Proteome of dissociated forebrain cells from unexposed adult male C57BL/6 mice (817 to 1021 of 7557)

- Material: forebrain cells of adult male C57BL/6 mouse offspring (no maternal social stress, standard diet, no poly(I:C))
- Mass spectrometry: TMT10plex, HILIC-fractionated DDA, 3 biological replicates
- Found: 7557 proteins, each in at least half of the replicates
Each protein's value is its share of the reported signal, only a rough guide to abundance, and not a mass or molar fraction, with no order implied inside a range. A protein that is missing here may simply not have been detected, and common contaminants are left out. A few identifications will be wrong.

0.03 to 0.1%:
gene	description
Bsg	Basigin
Cdc37	Hsp90 co-chaperone Cdc37
Cntn1	Contactin-1
Csde1	Cold shock domain-containing protein E1
Cycs	Cytochrome c, somatic
Dnajc3	DnaJ homolog subfamily C member 3
Glo1	Lactoylglutathione lyase
Hdac1	Histone deacetylase 1
Hsdl2	Hydroxysteroid dehydrogenase-like protein 2
Me1	NADP-dependent malic enzyme
Parva	Alpha-parvin
Qki	KH domain-containing RNA-binding protein QKI
Rab2a	Ras-related protein Rab-2A
Rab3a	Ras-related protein Rab-3A
Rps7	Small ribosomal subunit protein eS7
Ubap2l	Ubiquitin-associated protein 2-like

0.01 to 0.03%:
gene_name	protein_name
Abr	Active breakpoint cluster region-related protein
Acsl1	Long-chain-fatty-acid--CoA ligase 1
Acsl3	Fatty acid CoA ligase Acsl3
Add3	Gamma-adducin
Ahsa1	Activator of 90 kDa heat shock protein ATPase homolog 1
Akap9	A-kinase anchor protein 9
Aldh3a2	Aldehyde dehydrogenase family 3 member A2
Alpl	Alkaline phosphatase, tissue-nonspecific isozyme
Ank3	Ankyrin-3
Anxa1	Annexin A1
Ap1g1	AP-1 complex subunit gamma-1
Ap3b2	AP-3 complex subunit beta-2
Api5	Apoptosis inhibitor 5
Apool	MICOS complex subunit Mic27
Arl3	ADP-ribosylation factor-like protein 3
Arpc1b	Actin-related protein 2/3 complex subunit 1B
Asph	Aspartyl/asparaginyl beta-hydroxylase
Ass1	Argininosuccinate synthase
Bcam	Basal cell adhesion molecule
Bcap31	B-cell receptor-associated protein 31
Bcas1	Breast carcinoma-amplified sequence 1 homolog
Cab39l	Calcium-binding protein 39-like
Cacybp	Calcyclin-binding protein
Capzb	F-actin-capping protein subunit beta
Cask	Peripheral plasma membrane protein CASK
Cast	Calpastatin
Cbx1	Chromobox protein homolog 1
Cdc42	Cell division control protein 42 homolog
Cdc5l	Cell division cycle 5-like protein
Cds2	Phosphatidate cytidylyltransferase 2
Chmp4b	Charged multivesicular body protein 4b
Cltb	Clathrin light chain B
Col1a1	Collagen alpha-1(I) chain
Copg1	Coatomer subunit gamma-1
Cops2	COP9 signalosome complex subunit 2
Cops4	COP9 signalosome complex subunit 4
Cotl1	Coactosin-like protein
Cp	Ceruloplasmin
Cpe	Carboxypeptidase E
Crk	Adapter molecule crk
Cryab	Alpha-crystallin B chain
Cse1l	Exportin-2
Cul4b	Cullin-4B
Dclk1	Serine/threonine-protein kinase DCLK1
Ddx21	Nucleolar RNA helicase 2
Dnajc13	DnaJ heat shock protein family (Hsp40) member C13
Dnajc8	DnaJ homolog subfamily C member 8
Dpp6	A-type potassium channel modulatory protein DPP6
Eci2	Enoyl-CoA delta isomerase 2
Eif2s1	Eukaryotic translation initiation factor 2 subunit 1
Eif3b	Eukaryotic translation initiation factor 3 subunit B
Eif3e	Eukaryotic translation initiation factor 3 subunit E
Eif3j1/Eif3j2	Eukaryotic translation initiation factor 3 subunit J-A
Elmo1	Engulfment and cell motility protein 1
Elob	Elongin-B
Eml2	Echinoderm microtubule-associated protein-like 2
Enpp2	Autotaxin
Ermn	Ermin
Erp29	Endoplasmic reticulum resident protein 29
Erp44	Endoplasmic reticulum resident protein 44
Exoc4	Exocyst complex component 4
FAM120A	Constitutive coactivator of PPAR-gamma-like protein 1
Farp1	FERM, ARHGEF and pleckstrin domain-containing protein 1
Farsb	Phenylalanine--tRNA ligase beta subunit
Fmnl2	Formin-like protein 2
Fubp1	Far upstream element-binding protein 1
Fubp3	Far upstream element (FUSE) binding protein 3
G6pdx	Glucose-6-phosphate 1-dehydrogenase X
Gbp2	Guanylate-binding protein 2
Gls	Glutaminase kidney isoform, mitochondrial
Gm20431	Predicted gene 20431
Gna13	Guanine nucleotide-binding protein subunit alpha-13
Golga2	Golgin subfamily A member 2
Gpd1	Glycerol-3-phosphate dehydrogenase [NAD(+)], cytoplasmic
Gphn	Gephyrin
Gpm6a	Neuronal membrane glycoprotein M6-a
Gspt1	Eukaryotic peptide chain release factor GTP-binding subunit ERF3A
Gvin1	Interferon-induced very large GTPase 1
Hint2	Adenosine 5'-monophosphoramidase HINT2
Hmgcs2	Hydroxymethylglutaryl-CoA synthase, mitochondrial
Hnrnpa0	Heterogeneous nuclear ribonucleoprotein A0
Hnrnpf	Heterogeneous nuclear ribonucleoprotein F
Hnrnph3	Heterogeneous nuclear ribonucleoprotein H3
Hnrnpll	Heterogeneous nuclear ribonucleoprotein L-like
Hook3	Protein Hook homolog 3
Hpcal1	Hippocalcin-like protein 1
Iars1	Isoleucine--tRNA ligase, cytoplasmic
Ilk	Scaffold protein ILK
Ipo5	Importin-5
Kif13b	Kinesin-like protein
Lars1	Leucine--tRNA ligase, cytoplasmic
Limch1	LIM and calponin homology domains-containing protein 1
Lrpap1	Alpha-2-macroglobulin receptor-associated protein
Lxn	Latexin
Mccc2	Methylcrotonoyl-CoA carboxylase beta chain, mitochondrial
Me2	NAD-dependent malic enzyme, mitochondrial
Mlec	Malectin
Mtarc2	Mitochondrial amidoxime reducing component 2
Mtor	Serine/threonine-protein kinase mTOR
Mtrex	Exosome RNA helicase MTR4
Mybbp1a	Myb-binding protein 1A
Naga	Alpha-N-acetylgalactosaminidase
Naxd	ATP-dependent (S)-NAD(P)H-hydrate dehydratase
Ndufa12	NADH dehydrogenase [ubiquinone] 1 alpha subcomplex subunit 12
Nebl	LIM zinc-binding domain-containing Nebulette
Nedd4	E3 ubiquitin-protein ligase NEDD4
Nf1	Neurofibromin
Niban2	Protein Niban 2
Nop56	Nucleolar protein 56
Nos3	Nitric oxide synthase 3
Nrdc	Nardilysin
Nsfl1c	NSFL1 cofactor p47
Oplah	5-oxoprolinase
Padi2	Protein-arginine deiminase type-2
Pakap	Paralemmin A kinase anchor protein
Park7	Parkinson disease protein 7 homolog
Pcbp1	Poly(rC)-binding protein 1
Pck2	Phosphoenolpyruvate carboxykinase [GTP], mitochondrial
Pcp4l1	Purkinje cell protein 4-like protein 1
Pds5a	Sister chromatid cohesion protein PDS5 homolog A
Pea15	Astrocytic phosphoprotein PEA-15
Pgrmc1	Membrane-associated progesterone receptor component 1
Pip4k2b	Phosphatidylinositol 5-phosphate 4-kinase type-2 beta
Plaa	Phospholipase A-2-activating protein
Plcd1	1-phosphatidylinositol 4,5-bisphosphate phosphodiesterase delta-1
Polr2a	DNA-directed RNA polymerase II subunit RPB1
Ppp1r7	Protein phosphatase 1 regulatory subunit 7
Ppp2cb	Serine/threonine-protein phosphatase 2A catalytic subunit beta isoform
Ppp5c	Serine/threonine-protein phosphatase 5
Prkar2a	cAMP-dependent protein kinase type II-alpha regulatory subunit
Prpf40a	Pre-mRNA-processing factor 40 homolog A
Prrc2c	Protein PRRC2C
Psma4	Proteasome subunit alpha type-4
Pspc1	Paraspeckle component 1
Ptges3	Prostaglandin E synthase 3
Ptpn11	Tyrosine-protein phosphatase non-receptor type 11
Pvalb	Parvalbumin alpha
Rab18	Ras-related protein Rab-18
Rab3gap2	Rab3 GTPase-activating protein non-catalytic subunit
Rbm25	RNA-binding protein 25
Rida	2-iminobutanoate/2-iminopropanoate deaminase
Rigi	Antiviral innate immune response receptor RIG-I
Rock1	Rho-associated protein kinase 1
Rpa1	Replication protein A 70 kDa DNA-binding subunit
Rpl10a	Large ribosomal subunit protein uL1
Rpl21	Large ribosomal subunit protein eL21
Rpl28	Large ribosomal subunit protein eL28
Rps11	Small ribosomal subunit protein uS17
Rps6ka5	Ribosomal protein S6 kinase alpha-5
Rsu1	Ras suppressor protein 1
RTRAF	RNA transcription, translation and transport factor protein
Rufy3	Protein RUFY3
Ruvbl1	RuvB-like 1
S100a1	Protein S100-A1
S100a13	Protein S100-A13
Scfd1	Sec1 family domain-containing protein 1
Septin2	Septin-2
Septin3	Neuronal-specific septin-3
Sirt2	NAD-dependent protein deacetylase sirtuin-2
Skp1	S-phase kinase-associated protein 1
Slc25a3	Solute carrier family 25 member 3
Slc4a2	Anion exchange protein 2
Smarca2	SWI/SNF-related matrix-associated actin-dependent regulator of chromatin subfamily A member 2
Smchd1	Structural maintenance of chromosomes flexible hinge domain-containing protein 1
Snrnp70	U1 small nuclear ribonucleoprotein 70 kDa
Snx1	Sorting nexin-1
Sptbn2	Spectrin beta chain
Srsf4	Serine/arginine-rich splicing factor 4
Srsf5	Serine/arginine-rich splicing factor 5
Ssrp1	FACT complex subunit SSRP1
Strap	Serine-threonine kinase receptor-associated protein
Suclg1	Succinate--CoA ligase [ADP/GDP-forming] subunit alpha, mitochondrial
Sv2a	Synaptic vesicle glycoprotein 2A
Tagln3	Transgelin-3
Tars1	Threonine--tRNA ligase 1, cytoplasmic
Tecr	Very-long-chain enoyl-CoA reductase
Tmpo	Lamina-associated polypeptide 2, isoforms alpha/zeta
Tnpo1	Transportin-1
Tra2b	Transformer-2 protein homolog beta
Trim2	Tripartite motif-containing protein 2
Trnt1	CCA tRNA nucleotidyltransferase 1, mitochondrial
Tsn	Translin
Txn	Thioredoxin
Ubtf	Nucleolar transcription factor 1
Uchl1	Ubiquitin carboxyl-terminal hydrolase isozyme L1
Uqcrb	Cytochrome b-c1 complex subunit 7
Vps29	Vacuolar protein sorting-associated protein 29
Wars1	Tryptophan--tRNA ligase, cytoplasmic
Xpo7	Exportin-7